**Human MCF-7 breast cancer 3D cultures in human plasma-like medium versus DMEM**

MCF-7 breast cancer cells were grown as three-dimensional multicellular cultures either in human plasma-like medium (HPLM) or in conventional DMEM. HPLM mimics the metabolite and salt composition of human plasma, while DMEM is a standard medium rich in glucose and amino acids.

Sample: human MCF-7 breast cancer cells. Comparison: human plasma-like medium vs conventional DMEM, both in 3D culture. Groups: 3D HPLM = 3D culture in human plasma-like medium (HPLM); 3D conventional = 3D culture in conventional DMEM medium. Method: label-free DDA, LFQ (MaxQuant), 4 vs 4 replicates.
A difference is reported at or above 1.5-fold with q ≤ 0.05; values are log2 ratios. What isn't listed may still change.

Of 3976 proteins tested, 1 was higher and 3 lower in “3D HPLM” than in “3D conventional”.

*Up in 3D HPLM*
RHPN2: +0.6, 4/4 agree.

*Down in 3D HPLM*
SLC38A2: -1.2, 3/3 agree; QPRT: -0.7, 4/4 agree; DUT: -0.6, 4/4 agree.

Very few proteins differ between the two media in 3D. The amino-acid transporter SLC38A2 and QPRT, an enzyme of NAD synthesis, are lower in HPLM.